Bacillus subtilis lysS Lysine--tRNA ligase

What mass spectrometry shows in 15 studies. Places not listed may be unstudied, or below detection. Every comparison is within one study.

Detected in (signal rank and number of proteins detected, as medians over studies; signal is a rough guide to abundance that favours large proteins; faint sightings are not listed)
• pellicle biofilm | #150 of 2500 (1 study)
• spores | #120 of 1500 (2 studies, 120 to 140)
• spores and germinating cells | #170 of 1500 (1 study)
• cultured cells | #190 of 1600 (9 studies, middle half 130 to 240)

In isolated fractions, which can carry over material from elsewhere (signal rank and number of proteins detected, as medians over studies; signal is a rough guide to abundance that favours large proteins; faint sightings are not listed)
• cultured cells, soluble fraction | #170 of 1700 (1 study)
• cultured cells, cytosol | #190 of 930 (2 studies, 180 to 200)

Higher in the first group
• ymcA deletion vs wild type, late exponential phase, in Bacillus subtilis 168 cells grown in LB: 1.7-fold (n=4)

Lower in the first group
• 3% ethanol (60 min) vs untreated, in stressosome deletion strain, in Bacillus subtilis PY79 cells with clean deletion of rsbRA-rsbS and all other stressosome components: 1.9-fold (n=3)
• 3% ethanol (60 min) vs untreated, in rsbRA/rsbS stop-codon strain, in Bacillus subtilis PY79 cells with stop codons in rsbRA and rsbS and deletion of other stressosome components: 1.7-fold (n=3)